## Uncharacterized protein (SAUSA300_0639), Staphylococcus aureus [A0A0H2XIM3]

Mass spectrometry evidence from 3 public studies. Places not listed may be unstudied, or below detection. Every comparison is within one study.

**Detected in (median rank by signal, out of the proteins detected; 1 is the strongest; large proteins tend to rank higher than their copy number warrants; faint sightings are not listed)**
* cultured cells; #970 of 1700 (2 studies, 780 to 1200)

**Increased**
* Staphylococcus aureus USA300 Lac (JE2) cells | 6 µM L15 (5 h) vs DMSO | 5.7× (n=4)
* cells of Staphylococcus aureus USA300 LAC grown in TSB | 6 h vs 3 h of growth | 1.5× (n=4)